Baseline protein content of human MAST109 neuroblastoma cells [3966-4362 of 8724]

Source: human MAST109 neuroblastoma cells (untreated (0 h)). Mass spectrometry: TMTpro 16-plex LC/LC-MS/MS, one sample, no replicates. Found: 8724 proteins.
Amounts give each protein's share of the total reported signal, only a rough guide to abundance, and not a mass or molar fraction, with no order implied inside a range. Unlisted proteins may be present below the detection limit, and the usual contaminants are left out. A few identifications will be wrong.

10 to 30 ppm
- Uncharacterized protein (A0A087WT57)
- Phosphatidylcholine translocator ABCB4 (ABCB4) [P21439]
- ATP-binding cassette sub-family C member 4 (ABCC4) [O15439]
- N-acyl-L-amino-acid amidohydrolase (ABHD14A-ACY1) [A0A1B0GW23]
- Actin-binding LIM protein 1 (ABLIM1) [O14639]
- Arf-GAP with coiled-coil, ANK repeat and PH domain-containing protein 2 (ACAP2) [Q15057]
- Aminoacylase-1 (ACY1) [Q03154]
- Disintegrin and metalloproteinase domain-containing protein 10 (ADAM10) [O14672]
- Pituitary adenylate cyclase-activating polypeptide type I receptor (ADCYAP1R1) [P41586]
- Adenylosuccinate lyase (ADSL) [P30566]
- Protein argonaute-1 (AGO1) [Q9UL18]
- Adenylate kinase 4, mitochondrial (AK4) [P27144]
- A-kinase anchor protein 11 (AKAP11) [Q9UKA4]
- Aflatoxin B1 aldehyde reductase member 2 (AKR7A2) [O43488]
- Chitobiosyldiphosphodolichol beta-mannosyltransferase (ALG1) [Q9BT22]
- Centrosome-associated protein ALMS1 (ALMS1) [Q8TCU4]
- S-adenosylmethionine decarboxylase proenzyme (AMD1) [P17707]
- Anaphase-promoting complex subunit 2 (ANAPC2) [Q9UJX6]
- Ankyrin repeat domain-containing protein 13A (ANKRD13A) [Q8IZ07]
- Serine/threonine-protein phosphatase 6 regulatory ankyrin repeat subunit A (ANKRD28) [O15084]
- Serine/threonine-protein phosphatase 6 regulatory ankyrin repeat subunit C (ANKRD52) [Q8NB46]
- Brefeldin A-inhibited guanine nucleotide-exchange protein 3 (ARFGEF3) [Q5TH69]
- Rho GTPase-activating protein 26 (ARHGAP26) [Q9UNA1]
- Rho guanine nucleotide exchange factor 10-like protein (ARHGEF10L) [Q9HCE6]
- E3 ubiquitin-protein ligase ARIH1 (ARIH1) [Q9Y4X5]
- Armadillo repeat-containing X-linked protein 2 (ARMCX2) [Q7L311]
- cAMP-regulated phosphoprotein 19 (ARPP19) [P56211]
- Arf-GAP with SH3 domain, ANK repeat and PH domain-containing protein 1 (ASAP1) [Q9ULH1]
- Ankyrin repeat and SOCS box protein 6 (ASB6) [Q9NWX5]
- Isoaspartyl peptidase/L-asparaginase (ASRGL1) [Q7L266]
- Ubiquitin-like-conjugating enzyme ATG3 (ATG3) [Q9NT62]
- Plasma membrane calcium-transporting ATPase 2 (ATP2B2) [Q01814]
- Plasma membrane calcium-transporting ATPase 4 (ATP2B4) [P23634]
- V-type proton ATPase subunit H (ATP6V1H) [Q9UI12]
- Phospholipid-transporting ATPase IA (ATP8A1) [Q9Y2Q0]
- Serine/threonine-protein kinase ATR (ATR) [Q13535]
- Axin-1 (AXIN1) [O15169]
- cDNA FLJ54229 (B4E1J2)
- cDNA FLJ56210, highly similar to Zinc phosphodiesterase ELAC protein 2 (B4E365)
- B-cell CLL/lymphoma 9 protein (BCL9) [O00512]
- BCLAF1 and THRAP3 family member 3 (BCLAF3) [A2AJT9]
- BCL-6 corepressor (BCOR) [Q6W2J9]
- BCL6 corepressor/retinoic acid receptor alpha fusion protein (BCOR-RARA) [E3UVQ2]
- Biogenesis of lysosome-related organelles complex 1 subunit 4 (BLOC1S4) [Q9NUP1]
- Biogenesis of lysosome-related organelles complex 1 subunit 5 (BLOC1S5) [Q8TDH9]
- Bridge-like lipid transfer protein family member 3B (BLTP3B) [A0JNW5]
- Bone morphogenetic protein 1 (BMP1) [P13497]
- Bisphosphoglycerate mutase (BPGM) [P07738]
- Golgi-resident adenosine 3',5'-bisphosphate 3'-phosphatase (BPNT2) [Q9NX62]
- Integrator complex assembly factor BRAT1 (BRAT1) [Q6PJG6]
- Breast cancer type 1 susceptibility protein (BRCA1) [P38398]
- Serine/threonine-protein kinase BRSK1 (BRSK1) [Q8TDC3]
- Serine/threonine-protein kinase BRSK2 (BRSK2) [Q8IWQ3]
- UPF0696 protein C11orf68 (C11orf68) [Q9H3H3]
- UPF0235 protein C15orf40 (C15orf40) [Q8WUR7]
- CDK5 and ABL1 enzyme substrate 1 (CABLES1) [Q8TDN4]
- Calcium-dependent secretion activator 1 (CADPS) [Q9ULU8]
- Calcium/calmodulin-dependent protein kinase type II subunit beta (CAMK2B) [Q13554]
- E3 ubiquitin-protein ligase CBL (CBL) [P22681]
- Coiled-coil domain-containing protein 43 (CCDC43) [Q96MW1]
- Ubiquitin-conjugating enzyme E2 R1 (CDC34) [P49427]
- Cdc42 effector protein 3 (CDC42EP3) [Q9UKI2]
- CDP-diacylglycerol--inositol 3-phosphatidyltransferase (CDIPT) [O14735]
- Cell cycle exit and neuronal differentiation protein 1 (CEND1) [Q8N111]
- Centrosomal protein of 41 kDa (CEP41) [Q9BYV8]
- Centrosomal protein of 78 kDa (CEP78) [Q5JTW2]
- CFAP298-TCP10L readthrough (CFAP298-TCP10L) [A0A669KBI0]
- Choline O-acetyltransferase (CHAT) [P28329]
- Secretogranin-1 (CHGB) [P05060]
- CDGSH iron-sulfur domain-containing protein 3, mitochondrial (CISD3) [P0C7P0]
- Cyclin-dependent kinases regulatory subunit 2 (CKS2) [P33552]
- Putative lipid scramblase CLPTM1 (CLPTM1) [O96005]
- CCR4-NOT transcription complex subunit 2 (CNOT2) [Q9NZN8]
- CCR4-NOT transcription complex subunit 3 (CNOT3) [O75175]
- Cytochrome c oxidase assembly factor 7 (COA7) [Q96BR5]
- Conserved oligomeric Golgi complex subunit 3 (COG3) [Q96JB2]
- Collagen alpha-1(VII) chain (COL7A1) [Q02388]
- COMM domain-containing protein 2 (COMMD2) [Q86X83]
- COMM domain-containing protein 7 (COMMD7) [Q86VX2]
- cTAGE family member 9 (CTAGE9) [A4FU28]
- Homeobox protein cut-like 2 (CUX2) [O14529]
- Pre-mRNA-splicing factor CWC22 homolog (CWC22) [Q9HCG8]
- Uncharacterized protein CXorf38 (CXorf38) [Q8TB03]
- Lanosterol 14-alpha demethylase (CYP51A1) [Q16850]
- CYFIP-related Rac1 interactor A (CYRIA) [Q9H0Q0]
- Cytohesin-1 (CYTH1) [Q15438]
- Phospholipase DDHD1 (DDHD1) [Q8NEL9]
- Probable ATP-dependent RNA helicase DDX59 (DDX59) [Q5T1V6]
- Protein DENND6A (DENND6A) [Q8IWF6]
- Disco-interacting protein 2 homolog C (DIP2C) [Q9Y2E4]
- DnaJ homolog subfamily C member 5 (DNAJC5) [Q9H3Z4]
- Dedicator of cytokinesis protein 6 (DOCK6) [Q96HP0]
- Protein DOP1A (DOP1A) [Q5JWR5]
- Protein dpy-30 homolog (DPY30) [Q9C005]
- RNA/RNP complex-1-interacting phosphatase (DUSP11) [O75319]
- Transcription factor COE2 (EBF2) [Q9HAK2]
- Egl nine homolog 1 (EGLN1) [Q9GZT9]
- EH domain-containing protein 4 (EHD4) [Q9H223]
- Eukaryotic translation initiation factor 1 (EIF1) [P41567]
- RNA polymerase II elongation factor ELL (ELL) [P55199]
- Echinoderm microtubule-associated protein-like 1 (EML1) [O00423]
- Band 4.1-like protein 3 (EPB41L3) [Q9Y2J2]
- General transcription and DNA repair factor IIH helicase/translocase subunit XPB (ERCC3) [P19447]
- Extended synaptotagmin-2 (ESYT2) [A0FGR8]
- Exonuclease 3'-5' domain-containing protein 2 (EXD2) [Q9NVH0]
- Exosome complex component RRP41 (EXOSC4) [Q9NPD3]
- Protein FAM114A2 (FAM114A2) [Q9NRY5]
- FAST kinase domain-containing protein 5, mitochondrial (FASTKD5) [Q7L8L6]
- F-box only protein 11 (FBXO11) [Q86XK2]
- FGFR1 oncogene partner 2 (FGFR1OP2) [Q9NVK5]
- FK506-binding protein-like (FKBPL) [Q9UIM3]
- Choline/ethanolamine transporter FLVCR1 (FLVCR1) [Q9Y5Y0]
- Putative N-acetylated-alpha-linked acidic dipeptidase (FOLH1B) [Q9HBA9]
- Protein furry homolog-like (FRYL) [O94915]
- FSD1-like protein (FSD1L) [Q9BXM9]
- Large ribosomal subunit protein mL64 (GADD45GIP1) [Q8TAE8]
- N-acetylgalactosamine kinase (GALK2) [Q01415]
- H/ACA ribonucleoprotein complex subunit 1 (GAR1) [Q9NY12]
- Endothelial transcription factor GATA-2 (GATA2) [P23769]
- Glutaryl-CoA dehydrogenase, mitochondrial (GCDH) [Q92947]
- Ganglioside-induced differentiation-associated protein 1-like 1 (GDAP1L1) [Q96MZ0]
- Gem-associated protein 6 (GEMIN6) [Q8WXD5]
- DNA replication complex GINS protein SLD5 (GINS4) [Q9BRT9]
- PDZ domain-containing protein GIPC1 (GIPC1) [O14908]
- G kinase-anchoring protein 1 (GKAP1) [Q5VSY0]
- Glutamine synthetase (GLUL) [P15104]
- Ganglioside GM2 activator (GM2A) [P17900]
- Mannose-1-phosphate guanylyltransferase regulatory subunit alpha (GMPPA) [Q96IJ6]
- Golgin subfamily A member 6-like protein 10 (GOLGA6L10) [A0A087X0T7]
- GON-4-like protein (GON4L) [Q3T8J9]
- GPI-anchor transamidase component GPAA1 (GPAA1) [O43292]
- GPAA1_145137633_183aa
- G patch domain-containing protein 1 (GPATCH1) [Q9BRR8]
- G-patch domain and KOW motifs-containing protein (GPKOW) [Q92917]
- Neuronal membrane glycoprotein M6-b (GPM6B) [Q13491]
- GRAM domain-containing protein 4 (GRAMD4) [Q6IC98]
- Glutamate receptor-interacting protein 1 (GRIP1) [Q9Y3R0]
- Glutathione S-transferase C-terminal domain-containing protein (GSTCD) [Q8NEC7]
- Maleylacetoacetate isomerase (GSTZ1) [G3V4T6]
- GTP-binding protein 10 (GTPBP10) [A4D1E9]
- Guanylate kinase (GUK1) [Q16774]
- HCG1979072, isoform CRA_b (hCG_1979072) [A0A024R2A3]
- Histone deacetylase 9 (HDAC9) [Q9UKV0]
- Beta-hexosaminidase subunit alpha (HEXA) [P06865]
- 3-hydroxy-3-methylglutaryl-coenzyme A reductase (HMGCR) [P04035]
- High mobility group nucleosome-binding domain-containing protein 5 (HMGN5) [P82970]
- HMG domain-containing protein 4 (HMGXB4) [Q9UGU5]
- Protein Hook homolog 2 (HOOK2) [Q96ED9]
- Heat shock factor protein 1 (HSF1) [Q00613]
- Islet cell autoantigen 1 (ICA1) [Q05084]
- Little elongation complex subunit 1 (ICE1) [Q9Y2F5]
- Isopentenyl-diphosphate Delta-isomerase 1 (IDI1) [Q13907]
- Intraflagellar transport protein 140 homolog (IFT140) [Q96RY7]
- Intraflagellar transport protein 172 homolog (IFT172) [Q9UG01]
- Immunoglobulin-binding protein 1 (IGBP1) [P78318]
- Immunoglobulin superfamily DCC subclass member 4 (IGDCC4) [Q8TDY8]
- Interferon regulatory factor 2-binding protein 2 (IRF2BP2) [Q7Z5L9]
- Interferon-stimulated 20 kDa exonuclease-like 2 (ISG20L2) [Q9H9L3]
- Isochorismatase domain-containing protein 2 (ISOC2) [Q96AB3]
- Junction plakoglobin (JUP) [P14923]
- Histone acetyltransferase KAT6B (KAT6B) [Q8WYB5]
- Katanin p80 WD40 repeat-containing subunit B1 (KATNB1) [Q9BVA0]
- Kelch repeat and BTB domain-containing protein 11 (KBTBD11) [O94819]
- BTB/POZ domain-containing protein KCTD3 (KCTD3) [Q9Y597]
- Kinesin-associated protein 3 (KIFAP3) [Q92845]
- Kelch-like protein 13 (KLHL13) [Q9P2N7]
- Kelch-like protein 9 (KLHL9) [Q9P2J3]
- Histone-lysine N-methyltransferase 2B (KMT2B) [Q9UMN6]
- Histone-lysine N-methyltransferase 2D (KMT2D) [O14686]
- Importin subunit alpha-7 (KPNA6) [O60684]
- Ragulator complex protein LAMTOR2 (LAMTOR2) [Q9Y2Q5]
- Protein lin-7 homolog A (LIN7A) [O14910]
- Similar to RP9 protein (LOC402478) [A0A090N8G7]
- LRFN4 protein (LRFN4) [Q6PK41]
- Leucine-rich repeat flightless-interacting protein 2 (LRRFIP2) [Q9Y608]
- Tyrosine-protein kinase Lyn (LYN) [P07948]
- Acyl-protein thioesterase 2 (LYPLA2) [O95372]
- Transcription factor MafG (MAFG) [O15525]
- Transcription factor MafK (MAFK) [O60675]
- Endoplasmic reticulum mannosyl-oligosaccharide 1,2-alpha-mannosidase (MAN1B1) [Q9UKM7]
- Beta-mannosidase (MANBA) [A0A2R8Y524]
- Mitogen-activated protein kinase kinase kinase 7 (MAP3K7) [O43318]
- Ensconsin (MAP7) [Q14244]
- C-Jun-amino-terminal kinase-interacting protein 1 (MAPK8IP1) [Q9UQF2]
- Methylcrotonoyl-CoA carboxylase subunit alpha, mitochondrial (MCCC1) [Q96RQ3]
- Mediator of RNA polymerase II transcription subunit 15 (MED15) [Q96RN5]
- Mediator of RNA polymerase II transcription subunit 8 (MED8) [Q96G25]
- tRNA N(3)-cytidine methyltransferase METTL2A (METTL2A) [Q96IZ6]
- tRNA N(3)-cytidine methyltransferase METTL2B (METTL2B) [Q6P1Q9]
- [F-actin]-monooxygenase MICAL1 (MICAL1) [Q8TDZ2]
- MICAL-like protein 1 (MICALL1) [Q8N3F8]
- Mitochondrial dynamics protein MIEF1 (MIEF1) [Q9NQG6]
- Protein ENL (MLLT1) [Q03111]
- Protein AF-9 (MLLT3) [P42568]
- MORC family CW-type zinc finger protein 3 (MORC3) [Q14149]
- Mortality factor 4-like protein 2 (MORF4L2) [Q15014]
- Motile sperm domain-containing protein 2 (MOSPD2) [Q8NHP6]
- MAGUK p55 subfamily member 3 (MPP3) [Q13368]
- Large ribosomal subunit protein bL28m (MRPL28) [Q13084]
- Small ribosomal subunit protein uS10m (MRPS10) [P82664]
- Small ribosomal subunit protein uS12m (MRPS12) [O15235]
- Small ribosomal subunit protein mS40 (MRPS18B) [Q9Y676]
- Methionine-R-sulfoxide reductase B2, mitochondrial (MSRB2) [Q9Y3D2]
- Mitochondrial carrier homolog 1 (MTCH1) [Q9NZJ7]
- Microtubule cross-linking factor 2 (MTCL2) [O94964]
- Mitochondrial nucleoid-associated protein 1 (MTNAP1) [Q9BSJ5]
- Matrix-remodeling-associated protein 7 (MXRA7) [P84157]
- Myeloid differentiation primary response protein MyD88 (MYD88) [Q99836]
- Unconventional myosin-XIX (MYO19) [Q96H55]
- NEDD4-binding protein 2 (N4BP2) [Q86UW6]
- N-alpha-acetyltransferase 35, NatC auxiliary subunit (NAA35) [Q5VZE5]
- NAD kinase 2, mitochondrial (NADK2) [Q4G0N4]
- N-acetyl-D-glucosamine kinase (NAGK) [Q9UJ70]
- N-acetylneuraminate-9-phosphate synthase (NANS) [Q9NR45]
- Nuclear prelamin A recognition factor (NARF) [Q9UHQ1]
- Nuclear cap-binding protein subunit 3 (NCBP3) [Q53F19]
- BOS complex subunit NCLN (NCLN) [Q969V3]
- NADH dehydrogenase [ubiquinone] iron-sulfur protein 5 (NDUFS5) [O43920]
- Neuronal growth regulator 1 (NEGR1) [Q7Z3B1]
- NF-X1-type zinc finger protein NFXL1 (NFXL1) [Q6ZNB6]
- Nischarin (NISCH) [Q9Y2I1]
- NK-tumor recognition protein (NKTR) [P30414]
- Nucleoside diphosphate kinase, mitochondrial (NME4) [O00746]
- H/ACA ribonucleoprotein complex subunit 3 (NOP10) [Q9NPE3]
- Nuclear receptor-binding protein (NRBP1) [Q9UHY1]
- Neuronal cell adhesion molecule (NRCAM) [Q92823]
- Histone-lysine N-methyltransferase, H3 lysine-36 specific (NSD1) [Q96L73]
- OCIA domain-containing protein 2 (OCIAD2) [Q56VL3]
- Opioid growth factor receptor (OGFR) [Q9NZT2]
- OTU domain-containing protein 7B (OTUD7B) [Q6GQQ9]
- Endoplasmic reticulum protein SC65 (P3H4) [Q92791]
- Prolyl 4-hydroxylase subunit alpha-2 (P4HA2) [O15460]
- Proton-activated chloride channel (PACC1) [Q9H813]
- Serine/threonine-protein kinase PAK 1 (PAK1) [Q13153]
- Paladin (PALD1) [Q9ULE6]
- Propionyl-CoA carboxylase beta chain, mitochondrial (PCCB) [P05166]
- PCI domain-containing protein 2 (PCID2) [Q5JVF3]
- Programmed cell death protein 4 (PDCD4) [Q53EL6]
- Programmed cell death protein 6 (PDCD6) [O75340]
- cGMP-inhibited 3',5'-cyclic phosphodiesterase 3B (PDE3B) [Q13370]
- [Pyruvate dehydrogenase [acetyl-transferring]]-phosphatase 1, mitochondrial (PDP1) [Q9P0J1]
- Retrotransposon-derived protein PEG10 (PEG10) [A0A087WX23]
- Proline-, glutamic acid- and leucine-rich protein 1 (PELP1) [Q8IZL8]
- Xaa-Pro dipeptidase (PEPD) [P12955]
- Peroxisomal ATPase PEX6 (PEX6) [Q13608]
- Phosphorylase b kinase regulatory subunit alpha, skeletal muscle isoform (PHKA1) [P46020]
- Progesterone-induced-blocking factor 1 (PIBF1) [Q8WXW3]
- Phosphatidylinositol 4-phosphate 3-kinase C2 domain-containing subunit alpha (PIK3C2A) [O00443]
- 1-phosphatidylinositol 3-phosphate 5-kinase (PIKFYVE) [Q9Y2I7]
- Plakophilin-2 (PKP2) [Q99959]
- 1-phosphatidylinositol 4,5-bisphosphate phosphodiesterase beta-1 (PLCB1) [Q9NQ66]
- Arginine/serine-rich protein PNISR (PNISR) [Q8TF01]
- Probable thioesterase PNKD (PNKD) [Q8N490]
- Bifunctional polynucleotide phosphatase/kinase (PNKP) [Q96T60]
- Calcium-independent phospholipase A2-gamma (PNPLA8) [Q9NP80]
- GDP-fucose protein O-fucosyltransferase 1 (POFUT1) [Q9H488]
- DNA polymerase epsilon catalytic subunit A (POLE) [Q07864]
- DNA-directed RNA polymerase II subunit RPB4 (POLR2D) [O15514]
- Nuclear envelope pore membrane protein POM 121 (POM121) [Q96HA1]
- Nuclear envelope pore membrane protein POM 121C (POM121C) [A8CG34]
- Protein phosphatase 1 regulatory subunit 12C (PPP1R12C) [Q9BZL4]
- Protein phosphatase 1 regulatory subunit 14A (PPP1R14A) [Q96A00]
- 5'-AMP-activated protein kinase catalytic subunit alpha-1 (PRKAA1) [Q13131]
- Protein kinase C epsilon type (PRKCE) [Q02156]
- Protein arginine N-methyltransferase 6 (PRMT6) [Q96LA8]
- PRRC2C_171481227_171aa
- Polypyrimidine tract-binding protein 2 (PTBP2) [Q9UKA9]
- Prostaglandin reductase 3 (PTGR3) [Q8N4Q0]
- Protein-tyrosine kinase 2-beta (PTK2B) [Q14289]
- Tyrosine-protein phosphatase non-receptor type 21 (PTPN21) [Q16825]
- Ganglioside-induced differentiation associated protein 1 (Q71U71)
- HSPC267 (Q9P0B4)
- Ras-related protein Rab-3C (RAB3C) [Q96E17]
- Rab-like protein 2A (RABL2A) [Q9UBK7]
- Ras-related protein Ral-A (RALA) [P11233]
- Ran-binding protein 9 (RANBP9) [Q96S59]
- RNA-binding protein 33 (RBM33) [Q96EV2]
- Rabenosyn-5 (RBSN) [Q9H1K0]
- RCC1 domain-containing protein 1 (RCCD1) [A6NED2]
- Receptor expression-enhancing protein 4 (REEP4) [Q9H6H4]
- RNA exonuclease 1 homolog (REXO1) [Q8N1G1]
- Raftlin (RFTN1) [Q14699]
- Putative rhophilin-2-like protein RHPN2P1 (RHPN2P1) [A8MT19]
- Chaperone Ric-8A (RIC8A) [Q9NPQ8]
- RAD50-interacting protein 1 (RINT1) [Q6NUQ1]
- Serine/threonine-protein kinase RIO2 (RIOK2) [Q9BVS4]
- Regulator of microtubule dynamics protein 3 (RMDN3) [Q96TC7]
- Ribonuclease H2 subunit B (RNASEH2B) [Q5TBB1]
- E3 ubiquitin-protein ligase RNF114 (RNF114) [Q9Y508]
- E3 ubiquitin-protein ligase RNF123 (RNF123) [Q5XPI4]
- Replication protein A 14 kDa subunit (RPA3) [P35244]
- Ribosome production factor 1 (RPF1) [Q9H9Y2]
- Ribosomal protein S6 kinase alpha-2 (RPS6KA2) [Q15349]
- Ras-related protein R-Ras2 (RRAS2) [P62070]
- Ribonucleoside-diphosphate reductase subunit M2 B (RRM2B) [Q7LG56]
- Ribosomal RNA-processing protein 8 (RRP8) [O43159]
- RWD domain-containing protein 4 (RWDD4) [Q6NW29]
- Protein SAAL1 (SAAL1) [Q96ER3]
- Histone deacetylase complex subunit SAP130 (SAP130) [Q9H0E3]
- Store-operated calcium entry-associated regulatory factor (SARAF) [Q96BY9]
- Protein SCAF11 (SCAF11) [Q99590]
- Scavenger receptor cysteine-rich domain-containing protein SCART1 (SCART1) [Q4G0T1]
- Saccharopine dehydrogenase-like oxidoreductase (SCCPDH) [Q8NBX0]
- Selenoprotein W (SELENOW) [P63302]
- O-phosphoseryl-tRNA(Sec) selenium transferase (SEPSECS) [Q9HD40]
- Sphingosine-1-phosphate lyase 1 (SGPL1) [O95470]
- SH2 domain-containing protein 3C (SH2D3C) [Q8N5H7]
- Signal-induced proliferation-associated 1-like protein 3 (SIPA1L3) [O60292]
- SLAIN motif-containing protein 1 (SLAIN1) [Q8ND83]
- Monocarboxylate transporter 1 (SLC16A1) [P53985]
- Mitochondrial ornithine transporter 1 (SLC25A15) [Q9Y619]
- Zinc transporter 6 (SLC30A6) [Q6NXT4]
- Adenosine 3'-phospho 5'-phosphosulfate transporter 1 (SLC35B2) [Q8TB61]
- Glucose-6-phosphate exchanger SLC37A4 (SLC37A4) [O43826]
- Neutral amino acid transporter 9 (SLC38A9) [Q8NBW4]
- Sodium bicarbonate cotransporter 3 (SLC4A7) [Q9Y6M7]
- Cationic amino acid transporter 2 (SLC7A2) [P52569]
- Slit homolog 1 protein (SLIT1) [O75093]
- Pre-mRNA-splicing factor SLU7 (SLU7) [O95391]
- Sphingomyelin phosphodiesterase 3 (SMPD3) [Q9NY59]
- Alpha-synuclein (SNCA) [P37840]
- Beta-2-syntrophin (SNTB2) [Q13425]
- Sorbin and SH3 domain-containing protein 2 (SORBS2) [O94875]
- VPS10 domain-containing receptor SorCS1 (SORCS1) [Q8WY21]
- Spindlin-1 (SPIN1) [Q9Y657]
- SPRY domain-containing protein 7 (SPRYD7) [Q5W111]
- Protein SPT2 homolog (SPTY2D1) [Q68D10]
- SRC kinase signaling inhibitor 1 (SRCIN1) [Q9C0H9]
- Serine/threonine-protein kinase 38 (STK38) [Q15208]
- Stomatin (STOM) [P27105]
- Striatin-3 (STRN3) [Q13033]
- E3 ubiquitin-protein ligase CHIP (STUB1) [Q9UNE7]
- Syntaxin-5 (STX5) [Q13190]
- Transcription initiation protein SPT3 homolog (SUPT3H) [O75486]
- Surfeit locus protein 1 (SURF1) [Q15526]
- Synemin (SYNM) [O15061]
- Synaptotagmin-like protein 4 (SYTL4) [Q96C24]
- Transcription initiation factor TFIID subunit 5 (TAF5) [Q15542]
- TBC1 domain family member 24 (TBC1D24) [Q9ULP9]
- TBC1 domain family member 9B (TBC1D9B) [Q66K14]
- Serine/threonine-protein kinase TBK1 (TBK1) [Q9UHD2]
- T-box transcription factor TBX3 (TBX3) [O15119]
- Transcription factor 12 (TCF12) [Q99081]
- Transcription factor 20 (TCF20) [Q9UGU0]
- Ribosome quality control complex subunit TCF25 (TCF25) [Q9BQ70]
- Tectonic-3 (TCTN3) [Q6NUS6]
- Teneurin-3 (TENM3) [Q9P273]
- Testis-expressed protein 264 (TEX264) [Q9Y6I9]
- Dimethyladenosine transferase 2, mitochondrial (TFB2M) [Q9H5Q4]
- Mitochondrial import inner membrane translocase subunit Tim13 (TIMM13) [Q9Y5L4]
- Tight junction-associated protein 1 (TJAP1) [Q5JTD0]
- Protein TMED8 (TMED8) [Q6PL24]
- Sigma intracellular receptor 2 (TMEM97) [Q5BJF2]
- Trinucleotide repeat-containing gene 6B protein (TNRC6B) [Q9UPQ9]
- Mitochondrial import receptor subunit TOM7 homolog (TOMM7) [Q9P0U1]
- Apoptosis-stimulating of p53 protein 2 (TP53BP2) [Q13625]
- Trafficking protein particle complex subunit 12 (TRAPPC12) [Q8WVT3]
- Tripartite motif-containing protein 3 (TRIM3) [O75382]
- Thyroid receptor-interacting protein 11 (TRIP11) [Q15643]
- Pseudouridylate synthase TRUB2, mitochondrial (TRUB2) [O95900]
- TSC22 domain family protein 1 (TSC22D1) [Q15714]
- Peripheral-type benzodiazepine receptor-associated protein 1 (TSPOAP1) [O95153]
- Tetratricopeptide repeat protein 28 (TTC28) [Q96AY4]
- Terminal uridylyltransferase 4 (TUT4) [Q5TAX3]
- Terminal uridylyltransferase 7 (TUT7) [Q5VYS8]
- Ubiquitin domain-containing protein UBFD1 (UBFD1) [O14562]
- UBX domain-containing protein 6 (UBXN6) [Q9BZV1]
- Uridine-cytidine kinase 2 (UCK2) [Q9BZX2]
- BRCA1-A complex subunit RAP80 (UIMC1) [Q96RL1]
- Serine/threonine-protein kinase ULK3 (ULK3) [Q6PHR2]
- Cytochrome b-c1 complex subunit 8 (UQCRQ) [O14949]
- Ubiquitin carboxyl-terminal hydrolase 32 (USP32) [Q8NFA0]
- Ubiquitin carboxyl-terminal hydrolase 48 (USP48) [Q86UV5]
- Vesicle-associated membrane protein 4 (VAMP4) [O75379]
- VIP peptides (VIP) [P01282]
- Vesicle transport through interaction with t-SNAREs homolog 1A (VTI1A) [Q96AJ9]
- von Willebrand factor A domain-containing protein 8 (VWA8) [A3KMH1]
- WW domain-containing adapter protein with coiled-coil (WAC) [Q9BTA9]
- WD repeat-containing protein 41 (WDR41) [Q9HAD4]
- GATOR2 complex protein WDR59 (WDR59) [Q6PJI9]
- WD repeat-containing protein 7 (WDR7) [Q9Y4E6]
- Serine/threonine-protein kinase WNK3 (WNK3) [Q9BYP7]
- NEDD4-like E3 ubiquitin-protein ligase WWP2 (WWP2) [O00308]
- DNA repair protein complementing XP-C cells (XPC) [Q01831]
- Exportin-6 (XPO6) [Q96QU8]
- Exportin-T (XPOT) [O43592]
- 5'-3' exoribonuclease 1 (XRN1) [Q8IZH2]
- Protein YIPF4 (YIPF4) [Q9BSR8]
- 3'-5' RNA helicase YTHDC2 (YTHDC2) [Q9H6S0]
- YY1-associated protein 1 (YY1AP1) [Q9H869]
- Zinc finger and BTB domain-containing protein 21 (ZBTB21) [Q9ULJ3]
- Zinc finger protein 281 (ZNF281) [Q9Y2X9]
- Zinc finger protein 431 (ZNF431) [Q8TF32]
- Zinc finger protein 48 (ZNF48) [Q96MX3]
- Zinc finger protein 512B (ZNF512B) [Q96KM6]
- Zinc finger protein 536 (ZNF536) [O15090]
- Zinc finger protein 629 (ZNF629) [Q9UEG4]